## EGR2, E3 SUMO-protein ligase EGR2 in Homo sapiens

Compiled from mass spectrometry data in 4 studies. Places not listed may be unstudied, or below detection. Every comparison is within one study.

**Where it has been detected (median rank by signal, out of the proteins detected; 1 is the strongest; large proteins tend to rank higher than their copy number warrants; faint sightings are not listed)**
  CD4+ T cells	rank 2600 of 7700 (1 study)
  THP-1 macrophages	rank 3300 of 4900 (1 study)
  microglia	rank 4100 of 7200 (1 study)

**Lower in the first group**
  olaparib vs DMSO, both ARH3 knockout with 90 min H2O2 — chromatin fraction of human U2OS ARH3 knockout cells — 6.6-fold (n=4)